== Men-b, Malic enzyme in Drosophila melanogaster [Q9VB69] ==

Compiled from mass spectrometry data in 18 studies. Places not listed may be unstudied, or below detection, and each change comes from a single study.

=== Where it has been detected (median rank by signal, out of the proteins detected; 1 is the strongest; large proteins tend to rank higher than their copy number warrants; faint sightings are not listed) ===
  head | #280 of 5300 (3 studies, 150 to 340)
  testis | #330 of 5700 (1 study)
  midgut | #210 of 1400 (3 studies, 160 to 1100)
  whole body | #350 of 3100 (3 studies, 330 to 400)
  flight muscle | #300 of 2200 (1 study)
  S2R+ cells | #480 of 4200 (1 study)
  larva | #550 of 5100 (2 studies, 500 to 590)
  prepupa | #790 of 6900 (1 study)
  female reproductive tract | #440 of 1700 (1 study)
  S2 cells | #710 of 1400 (1 study)
  S2 cells (Drosophila melanogaster with Cricket paralysis virus) | #710 of 1400 (1 study)

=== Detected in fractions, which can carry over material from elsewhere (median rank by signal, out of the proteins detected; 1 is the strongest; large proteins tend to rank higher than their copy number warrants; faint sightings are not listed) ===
  brain, mitochondria | #570 of 2000 (1 study)

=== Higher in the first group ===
  POLγ exonuclease-deficient mtDNA mutator vs tamas wild-type control — fat body of third instar Drosophila melanogaster larvae — 2.4-fold (n=4)
  P. entomophila infection (6 h) vs uninfected — dissected guts of adult male Drosophila melanogaster — 2.4-fold (n=5)
  P. entomophila infection (16 h) vs uninfected — dissected guts of adult male Drosophila melanogaster — 3.1-fold (n=5)
  P. entomophila infection (16 h) vs uninfected — dissected guts of adult female Drosophila melanogaster — 3-fold (n=5)

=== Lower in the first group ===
  salm knockdown vs wild type — indirect flight muscles of adult Drosophila melanogaster — 1.8-fold (n=2)

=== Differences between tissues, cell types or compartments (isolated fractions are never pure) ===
  jump muscle vs flight muscle — Drosophila melanogaster — 2.3-fold lower (n=2)